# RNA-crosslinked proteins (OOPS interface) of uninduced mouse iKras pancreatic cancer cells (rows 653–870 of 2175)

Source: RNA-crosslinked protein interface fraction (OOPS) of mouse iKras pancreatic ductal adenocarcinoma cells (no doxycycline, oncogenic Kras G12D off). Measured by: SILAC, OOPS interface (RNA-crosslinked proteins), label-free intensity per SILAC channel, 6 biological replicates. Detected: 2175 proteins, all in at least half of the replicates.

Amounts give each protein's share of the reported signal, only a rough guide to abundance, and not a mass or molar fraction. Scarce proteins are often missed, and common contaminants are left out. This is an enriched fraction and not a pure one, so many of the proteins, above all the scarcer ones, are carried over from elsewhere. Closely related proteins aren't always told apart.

653. Tfrc, Transferrin receptor protein 1 [Q62351]; 120 ppm, detected in 5 of 6
654. Pdlim4, PDZ and LIM domain protein 4 [P70271]; 120 ppm, detected in 3 of 6
655. Sfr1, Swi5-dependent recombination DNA repair protein 1 homolog [Q8BP27]; 120 ppm, detected in 5 of 6
656. Eef1b, Elongation factor 1-beta [O70251]; 120 ppm, detected in 4 of 6
657. Ahcy, Adenosylhomocysteinase [P50247]; 120 ppm, detected in 5 of 6
658. Slc12a2, Solute carrier family 12 member 2 [P55012]; 120 ppm, detected in 5 of 6
659. Arpc1b, Actin-related protein 2/3 complex subunit 1B [Q9WV32]; 120 ppm, detected in 5 of 6
660. Hmga2, High mobility group AT-hook 2 [Q6NSP9]; 120 ppm, detected in 4 of 6
661. Ppp1r10, Serine/threonine-protein phosphatase 1 regulatory subunit 10 [Q80W00]; 120 ppm
662. Lars1, Leucine--tRNA ligase, cytoplasmic [Q8BMJ2]; 120 ppm, detected in 5 of 6
663. Ano6, Anoctamin-6 [Q6P9J9]; 120 ppm, detected in 5 of 6
664. Syne2, Nesprin-2 [Q6ZWQ0]; 120 ppm, detected in 5 of 6
665. Vnn1, Pantetheinase [Q9Z0K8]; 120 ppm, detected in 5 of 6
666. Ncstn, Nicastrin [P57716]; 110 ppm, detected in 5 of 6
667. Tnpo1, Transportin-1 [Q8BFY9]; 110 ppm, detected in 5 of 6
668. Dnttip2, Deoxynucleotidyltransferase terminal-interacting protein 2 [Q8R2M2]; 110 ppm, detected in 5 of 6
669. Rtf1, RNA polymerase-associated protein RTF1 homolog [A2AQ19]; 110 ppm, detected in 5 of 6
670. Ctsb, Cathepsin B [P10605]; 110 ppm, detected in 5 of 6
671. Rbm5, RNA-binding protein 5 [Q91YE7]; 110 ppm, detected in 5 of 6
672. Fhl2, Four and a half LIM domains protein 2 [O70433]; 110 ppm, detected in 5 of 6
673. Htatsf1, 17S U2 SnRNP complex component HTATSF1 [Q8BGC0]; 110 ppm, detected in 4 of 6
674. Slc39a10, Zinc transporter ZIP10 [Q6P5F6]; 110 ppm, detected in 3 of 6
675. Pdcd6ip, Programmed cell death 6-interacting protein [Q9WU78]; 110 ppm, detected in 5 of 6
676. Naca, Nascent polypeptide-associated complex subunit alpha [Q60817]; 110 ppm, detected in 5 of 6
677. Wdr46, WD repeat-containing protein 46 [Q9Z0H1]; 110 ppm
678. Sqstm1, Sequestosome-1 [Q64337]; 110 ppm, detected in 5 of 6
679. Mettl16, RNA N(6)-adenosine-methyltransferase METTL16 [Q9CQG2]; 110 ppm, detected in 3 of 6
680. Ptprk, Receptor-type tyrosine-protein phosphatase kappa [P35822]; 110 ppm, detected in 5 of 6
681. Nmt1, Glycylpeptide N-tetradecanoyltransferase 1 [O70310]; 110 ppm
682. Itgb5, Integrin beta-5 [O70309]; 110 ppm, detected in 5 of 6
683. Mal2, Protein MAL2 [Q8BI08]; 110 ppm, detected in 3 of 6
684. Gigyf2, GRB10-interacting GYF protein 2 [Q6Y7W8]; 110 ppm, detected in 5 of 6
685. Cd47, Leukocyte surface antigen CD47 [Q61735]; 110 ppm, detected in 5 of 6
686. Cpsf6, Cleavage and polyadenylation specificity factor subunit 6 [Q6NVF9]; 110 ppm, detected in 5 of 6
687. Grwd1, Glutamate-rich WD repeat-containing protein 1 [Q810D6]; 110 ppm, detected in 5 of 6
688. Trip6, Thyroid receptor-interacting protein 6 [Q9Z1Y4]; 110 ppm, detected in 5 of 6
689. Niban2, Protein Niban 2 [Q8R1F1]; 110 ppm, detected in 5 of 6
690. Spen, Msx2-interacting protein [Q62504]; 110 ppm, detected in 5 of 6
691. Cbx5, Chromobox protein homolog 5 [Q61686]; 110 ppm
692. S100a10, Protein S100-A10 [P08207]; 110 ppm, detected in 4 of 6
693. Ldha, L-lactate dehydrogenase A chain [P06151]; 110 ppm, detected in 5 of 6
694. Prpf19, Pre-mRNA-processing factor 19 [Q99KP6]; 110 ppm, detected in 5 of 6
695. Rai14, Ankycorbin [Q9EP71]; 110 ppm, detected in 4 of 6
696. Eif5, Eukaryotic translation initiation factor 5 [P59325]; 110 ppm, detected in 5 of 6
697. Cad, Multifunctional protein CAD [B2RQC6]; 110 ppm, detected in 5 of 6
698. Smu1, WD40 repeat-containing protein SMU1 [Q3UKJ7]; 100 ppm, detected in 5 of 6
699. Ywhab, 14-3-3 protein beta/alpha [Q9CQV8]; 100 ppm
700. Ppp1r18, Phostensin [Q8BQ30]; 100 ppm
701. Fkbp10, Peptidyl-prolyl cis-trans isomerase FKBP10 [Q61576]; 100 ppm, detected in 5 of 6
702. Stmn1, Stathmin [P54227]; 100 ppm, detected in 4 of 6
703. Rnmt, mRNA cap guanine-N(7) methyltransferase [Q9D0L8]; 100 ppm
704. Pkp2, Plakophilin-2 [Q9CQ73]; 100 ppm, detected in 4 of 6
705. Ncoa5, Nuclear receptor coactivator 5 [Q91W39]; 100 ppm
706. Atrx, Transcriptional regulator ATRX [Q61687]; 100 ppm
707. Mrpl57, Large ribosomal subunit protein mL63 [Q9CQF8]; 100 ppm, detected in 5 of 6
708. Hspe1, 10 kDa heat shock protein, mitochondrial [Q64433]; 100 ppm, detected in 5 of 6
709. Fam98b, Protein FAM98B [Q80VD1]; 100 ppm, detected in 5 of 6
710. Arhgef1, Rho guanine nucleotide exchange factor 1 [Q61210]; 100 ppm
711. Gadd45gip1, Large ribosomal subunit protein mL64 [Q9CR59]; 100 ppm, detected in 4 of 6
712. Hdgf, Hepatoma-derived growth factor [P51859]; 100 ppm
713. Rrp8, Ribosomal RNA-processing protein 8 [Q9DB85]; 100 ppm, detected in 5 of 6
714. Myo18a, Unconventional myosin-XVIIIa [Q9JMH9]; 100 ppm, detected in 5 of 6
715. Prkcsh, Glucosidase 2 subunit beta [O08795]; 100 ppm, detected in 4 of 6
716. Atic, Bifunctional purine biosynthesis protein ATIC [Q9CWJ9]; 100 ppm, detected in 5 of 6
717. Abcf2, ATP-binding cassette sub-family F member 2 [Q99LE6]; 100 ppm, detected in 5 of 6
718. Ptgfrn, Prostaglandin F2 receptor negative regulator [Q9WV91]; 98 ppm, detected in 5 of 6
719. Tcerg1, Transcription elongation regulator 1 [Q8CGF7]; 98 ppm
720. Mif, Macrophage migration inhibitory factor [P34884]; 97 ppm, detected in 5 of 6
721. Snrpa, U1 small nuclear ribonucleoprotein A [Q62189]; 97 ppm
722. Psma5, Proteasome subunit alpha type-5 [Q9Z2U1]; 96 ppm, detected in 5 of 6
723. Tpd52l2, Tumor protein D52-like 2 [Q8BKP1]; 96 ppm, detected in 5 of 6
724. Snrnp27, U4/U6.U5 small nuclear ribonucleoprotein 27 kDa protein [Q8K194]; 96 ppm, detected in 5 of 6
725. Col7a1, Collagen alpha-1(VII) chain [Q63870]; 96 ppm, detected in 5 of 6
726. Cct7, T-complex protein 1 subunit eta [P80313]; 96 ppm
727. Lsm2, U6 snRNA-associated Sm-like protein LSm2 [O35900]; 96 ppm, detected in 5 of 6
728. Ruvbl1, RuvB-like 1 [P60122]; 96 ppm, detected in 5 of 6
729. Rbm38/Rbm24, RNA-binding protein 38 [Q62176]; 95 ppm, detected in 5 of 6
730. Sh3gl1, Endophilin-A2 [Q62419]; 95 ppm
731. Scarb2, Lysosome membrane protein 2 [O35114]; 95 ppm, detected in 3 of 6
732. Mrpl19, Large ribosomal subunit protein bL19m [Q9D338]; 95 ppm, detected in 5 of 6
733. Acot7, Cytosolic acyl coenzyme A thioester hydrolase [Q91V12]; 95 ppm, detected in 5 of 6
734. Gdi2, Rab GDP dissociation inhibitor beta [Q61598]; 94 ppm, detected in 5 of 6
735. Usp14, Ubiquitin carboxyl-terminal hydrolase 14 [Q9JMA1]; 94 ppm, detected in 5 of 6
736. Gmps, GMP synthase [glutamine-hydrolyzing] [Q3THK7]; 94 ppm, detected in 5 of 6
737. Arhgef2, Rho guanine nucleotide exchange factor 2 [Q60875]; 94 ppm, detected in 5 of 6
738. Rbm34, RNA-binding protein 34 [Q8C5L7]; 93 ppm, detected in 5 of 6
739. Ppid, Peptidyl-prolyl cis-trans isomerase D [Q9CR16]; 93 ppm, detected in 5 of 6
740. Rrp1b, Ribosomal RNA processing protein 1 homolog B [Q91YK2]; 92 ppm
741. Paf1, RNA polymerase II-associated factor 1 homolog [Q8K2T8]; 92 ppm
742. Tpp1, Tripeptidyl-peptidase 1 [O89023]; 92 ppm, detected in 5 of 6
743. Rcc2, Protein RCC2 [Q8BK67]; 92 ppm, detected in 5 of 6
744. Alpl, Alkaline phosphatase, tissue-nonspecific isozyme [P09242]; 92 ppm
745. Rpp25l, Ribonuclease P protein subunit p25-like protein [Q99JH1]; 91 ppm, detected in 5 of 6
746. Rbbp6, E3 ubiquitin-protein ligase RBBP6 [P97868]; 91 ppm, detected in 5 of 6
747. Rap1b, Ras-related protein Rap-1b [Q99JI6]; 90 ppm, detected in 5 of 6
748. Cep57, Centrosomal protein of 57 kDa [Q8CEE0]; 90 ppm, detected in 5 of 6
749. Mapk3, Mitogen-activated protein kinase 3 [Q63844]; 90 ppm, detected in 5 of 6
750. Gsto1, Glutathione S-transferase omega-1 [O09131]; 90 ppm, detected in 5 of 6
751. Zc3h15, Zinc finger CCCH domain-containing protein 15 [Q3TIV5]; 90 ppm
752. Vbp1, Prefoldin subunit 3 [P61759]; 90 ppm, detected in 5 of 6
753. Gnai2, Guanine nucleotide-binding protein G(i) subunit alpha-2 [P08752]; 89 ppm, detected in 5 of 6
754. Tcea1, Transcription elongation factor A protein 1 [P10711]; 89 ppm
755. Snu13, NHP2-like protein 1 [Q9D0T1]; 89 ppm
756. Mcc, Mutated in colorectal cancers [G3UW40]; 88 ppm, detected in 4 of 6
757. Otub1, Ubiquitin thioesterase OTUB1 [Q7TQI3]; 88 ppm, detected in 5 of 6
758. Polr2a, DNA-directed RNA polymerase II subunit RPB1 [P08775]; 88 ppm, detected in 5 of 6
759. Ece1, Endothelin-converting enzyme 1 [Q4PZA2]; 87 ppm, detected in 4 of 6
760. Rpl35a, Large ribosomal subunit protein eL33 [O55142]; 87 ppm, detected in 4 of 6
761. Txndc17, Thioredoxin domain-containing protein 17 [Q9CQM5]; 87 ppm, detected in 5 of 6
762. Mrps5, Small ribosomal subunit protein uS5m [Q99N87]; 87 ppm, detected in 5 of 6
763. Utp20, Small subunit processome component 20 homolog [Q5XG71]; 87 ppm, detected in 5 of 6
764. Rpl12, Large ribosomal subunit protein uL11 [P35979]; 87 ppm, detected in 5 of 6
765. Ppig, Peptidyl-prolyl cis-trans isomerase G [A2AR02]; 87 ppm, detected in 4 of 6
766. Msi2, RNA-binding protein Musashi homolog 2 [Q920Q6]; 87 ppm, detected in 3 of 6
767. Krr1, KRR1 small subunit processome component homolog [Q8BGA5]; 87 ppm
768. Rbm7, RNA-binding protein 7 [Q9CQT2]; 86 ppm
769. Tubgcp2, Gamma-tubulin complex component 2 [Q921G8]; 86 ppm, detected in 3 of 6
770. Clta, Clathrin light chain [B1AWE0]; 86 ppm, detected in 3 of 6
771. Ppfibp1, Liprin-beta-1 [Q8C8U0]; 86 ppm, detected in 3 of 6
772. Cd99, CD99 antigen [Q8VCN6]; 86 ppm, detected in 3 of 6
773. Capza1, F-actin-capping protein subunit alpha-1 [P47753]; 85 ppm, detected in 5 of 6
774. Mfap1, Microfibrillar-associated protein 1 [A2ARQ8]; 85 ppm
775. Ap3b1, AP-3 complex subunit beta-1 [Q9Z1T1]; 85 ppm, detected in 4 of 6
776. Otud4, OTU domain-containing protein 4 [B2RRE7]; 85 ppm
777. Abcb1b/Abcb1a, ATP-dependent translocase ABCB1 [P06795]; 85 ppm, detected in 4 of 6
778. Myg1, MYG1 exonuclease [Q9JK81]; 85 ppm, detected in 5 of 6
779. Golgb1, Golgin B1 [E9QAH1]; 85 ppm, detected in 3 of 6
780. Npc1, NPC intracellular cholesterol transporter 1 [O35604]; 85 ppm, detected in 3 of 6
781. Drg1, Developmentally-regulated GTP-binding protein 1 [P32233]; 84 ppm, detected in 5 of 6
782. Eif2s2, Eukaryotic translation initiation factor 2 subunit 2 [Q99L45]; 84 ppm, detected in 5 of 6
783. Nxf1, Nuclear RNA export factor 1 [Q99JX7]; 84 ppm
784. Cdk11b, Cyclin-dependent kinase 11B [P24788]; 83 ppm, detected in 5 of 6
785. Ranbp2, E3 SUMO-protein ligase RanBP2 [Q9ERU9]; 83 ppm, detected in 5 of 6
786. Psap, Prosaposin [Q61207]; 83 ppm, detected in 5 of 6
787. Grn, Progranulin [P28798]; 83 ppm, detected in 4 of 6
788. Acp2, Lysosomal acid phosphatase [P24638]; 82 ppm, detected in 5 of 6
789. Gnl2, Nucleolar GTP-binding protein 2 [Q99LH1]; 82 ppm, detected in 5 of 6
790. Supt16h, FACT complex subunit SPT16 [Q920B9]; 81 ppm, detected in 5 of 6
791. Notch2, Neurogenic locus notch homolog protein 2 [O35516]; 81 ppm, detected in 5 of 6
792. Nol6, Nucleolar protein 6 [Q8R5K4]; 81 ppm, detected in 5 of 6
793. Gyg1, Glycogenin-1 [Q9R062]; 81 ppm, detected in 5 of 6
794. Slc7a1, High affinity cationic amino acid transporter 1 [Q09143]; 81 ppm, detected in 5 of 6
795. Cstb, Cystatin-B [Q62426]; 81 ppm
796. Dsp, Desmoplakin [E9Q557]; 80 ppm, detected in 5 of 6
797. Actr3, Actin-related protein 3 [Q99JY9]; 80 ppm, detected in 5 of 6
798. Strap, Serine-threonine kinase receptor-associated protein [Q9Z1Z2]; 80 ppm, detected in 5 of 6
799. Rbbp4, Histone-binding protein RBBP4 [Q60972]; 80 ppm, detected in 5 of 6
800. Snrnp200, U5 small nuclear ribonucleoprotein 200 kDa helicase [Q6P4T2]; 80 ppm, detected in 4 of 6
801. Atg3, Ubiquitin-like-conjugating enzyme ATG3 [Q9CPX6]; 80 ppm, detected in 4 of 6
802. Map2, Microtubule-associated protein 2 [P20357]; 80 ppm, detected in 3 of 6
803. Eif6, Eukaryotic translation initiation factor 6 [O55135]; 79 ppm, detected in 5 of 6
804. Yars1, Tyrosine--tRNA ligase, cytoplasmic [Q91WQ3]; 79 ppm, detected in 4 of 6
805. Nucb1, Nucleobindin-1 [Q02819]; 79 ppm
806. Rpl10a, Large ribosomal subunit protein uL1 [P53026]; 79 ppm, detected in 5 of 6
807. Cdv3, Protein CDV3 [Q4VAA2]; 79 ppm
808. Eif3j2/Eif3j1, Eukaryotic translation initiation factor 3 subunit J-B [Q66JS6]; 79 ppm, detected in 5 of 6
809. Itga5, Integrin alpha-5 [P11688]; 79 ppm
810. Rbm27, RNA-binding protein 27 [Q5SFM8]; 78 ppm
811. Kpna2, Importin subunit alpha-1 [P52293]; 77 ppm
812. Abcg2, Broad substrate specificity ATP-binding cassette transporter ABCG2 [Q7TMS5]; 77 ppm, detected in 5 of 6
813. Golm1, Golgi membrane protein 1 [Q91XA2]; 77 ppm, detected in 5 of 6
814. Spag7, Sperm-associated antigen 7 [Q7TNE3]; 77 ppm, detected in 4 of 6
815. Ep300, Histone acetyltransferase p300 [B2RWS6]; 77 ppm, detected in 5 of 6
816. Nup153, Nuclear pore complex protein Nup153 [E9Q3G8]; 77 ppm, detected in 5 of 6
817. Spag9, C-Jun-amino-terminal kinase-interacting protein 4 [Q58A65]; 77 ppm, detected in 4 of 6
818. Anxa8, Annexin A8 [O35640]; 77 ppm, detected in 5 of 6
819. Irf2bp2, Interferon regulatory factor 2-binding protein 2 [E9Q1P8]; 77 ppm, detected in 5 of 6
820. Ly75, Lymphocyte antigen 75 [Q60767]; 76 ppm, detected in 3 of 6
821. Cavin1, Caveolae-associated protein 1 [O54724]; 76 ppm, detected in 5 of 6
822. Cbx3, Chromobox protein homolog 3 [P23198]; 76 ppm
823. Mex3d, RNA-binding protein MEX3D [Q3UE17]; 75 ppm, detected in 5 of 6
824. Map6, Microtubule-associated protein 6 [Q7TSJ2]; 75 ppm, detected in 5 of 6
825. Hars1, Histidine--tRNA ligase, cytoplasmic [Q61035]; 75 ppm, detected in 5 of 6
826. Ppa1, Inorganic pyrophosphatase [Q9D819]; 75 ppm
827. Septin8, Septin-8 [Q8CHH9]; 75 ppm, detected in 4 of 6
828. Dync1i2, Cytoplasmic dynein 1 intermediate chain 2 [O88487]; 75 ppm, detected in 5 of 6
829. Ubxn1, UBX domain-containing protein 1 [Q922Y1]; 75 ppm, detected in 4 of 6
830. Myo6, Unconventional myosin-VI [Q64331]; 75 ppm, detected in 3 of 6
831. Prpf31, U4/U6 small nuclear ribonucleoprotein Prp31 [Q8CCF0]; 74 ppm, detected in 5 of 6
832. Srsf9, Serine/arginine-rich splicing factor 9 [Q9D0B0]; 74 ppm, detected in 4 of 6
833. Xpo5, Exportin-5 [Q924C1]; 74 ppm, detected in 4 of 6
834. Sfswap, Splicing factor, suppressor of white-apricot homolog [Q3USH5]; 74 ppm, detected in 3 of 6
835. Khdrbs3, KH domain-containing, RNA-binding, signal transduction-associated protein 3 [Q9R226]; 74 ppm, detected in 5 of 6
836. Nmt2, Glycylpeptide N-tetradecanoyltransferase 2 [O70311]; 74 ppm, detected in 5 of 6
837. M6pr, Cation-dependent mannose-6-phosphate receptor [P24668]; 73 ppm, detected in 4 of 6
838. Gpatch8, G patch domain-containing protein 8 [A2A6A1]; 73 ppm, detected in 5 of 6
839. Ola1, Obg-like ATPase 1 [Q9CZ30]; 72 ppm, detected in 5 of 6
840. Gspt1, Eukaryotic peptide chain release factor GTP-binding subunit ERF3A [Q8R050]; 72 ppm, detected in 5 of 6
841. Dcaf13, DDB1- and CUL4-associated factor 13 [Q6PAC3]; 72 ppm, detected in 5 of 6
842. Ptk7, Inactive tyrosine-protein kinase 7 [Q8BKG3]; 72 ppm
843. Mocs3, Adenylyltransferase and sulfurtransferase MOCS3 [A2BDX3]; 72 ppm, detected in 4 of 6
844. Rbm4, RNA-binding protein 4 [Q8C7Q4]; 72 ppm, detected in 5 of 6
845. Map1b, Microtubule-associated protein 1B [P14873]; 72 ppm, detected in 5 of 6
846. Trim25, E3 ubiquitin/ISG15 ligase TRIM25 [Q61510]; 72 ppm, detected in 4 of 6
847. Csrp2, Cysteine and glycine-rich protein 2 [P97314]; 71 ppm
848. Vwa5a, von Willebrand factor A domain-containing protein 5A [Q99KC8]; 71 ppm, detected in 5 of 6
849. Ptcd3, Small ribosomal subunit protein mS39 [Q14C51]; 71 ppm, detected in 3 of 6
850. Prkar1a, cAMP-dependent protein kinase type I-alpha regulatory subunit [Q9DBC7]; 71 ppm
851. Dbnl, Drebrin-like protein [Q62418]; 71 ppm
852. Api5, Apoptosis inhibitor 5 [O35841]; 70 ppm, detected in 5 of 6
853. Cct4, T-complex protein 1 subunit delta [P80315]; 70 ppm
854. Plcb3, 1-phosphatidylinositol 4,5-bisphosphate phosphodiesterase beta-3 [P51432]; 70 ppm, detected in 5 of 6
855. Ankrd17, Ankyrin repeat domain-containing protein 17 [Q99NH0]; 70 ppm, detected in 5 of 6
856. Pgls, 6-phosphogluconolactonase [Q9CQ60]; 70 ppm, detected in 3 of 6
857. Lsm14b, Protein LSM14 homolog B [Q8CGC4]; 70 ppm
858. Coro1b, Coronin-1B [Q9WUM3]; 70 ppm, detected in 5 of 6
859. Lmnb2, Lamin-B2 [P21619]; 70 ppm, detected in 5 of 6
860. Pxdn, Peroxidasin homolog [Q3UQ28]; 70 ppm, detected in 5 of 6
861. Tars1, Threonine--tRNA ligase 1, cytoplasmic [Q9D0R2]; 69 ppm, detected in 5 of 6
862. Smarca4, SWI/SNF-related matrix-associated actin-dependent regulator of chromatin subfamily A member 4 [Q3TKT4]; 69 ppm
863. Canx, Calnexin [P35564]; 69 ppm, detected in 5 of 6
864. Pcyox1l, Prenylcysteine oxidase 1-like [Q8C7K6]; 69 ppm, detected in 3 of 6
865. Phf3, PHD finger protein 3 [B2RQG2]; 69 ppm
866. Prdx5, Peroxiredoxin-5, mitochondrial [P99029]; 69 ppm, detected in 4 of 6
867. Wdr36, WD repeat domain 36 [Q3TA68]; 69 ppm, detected in 3 of 6
868. Nop14, Nucleolar protein 14 [Q8R3N1]; 69 ppm, detected in 5 of 6
869. Brd3, Bromodomain-containing protein 3 [Q8K2F0]; 68 ppm, detected in 5 of 6
870. Zc3h18, Zinc finger CCCH domain-containing protein 18 [Q0P678]; 68 ppm, detected in 5 of 6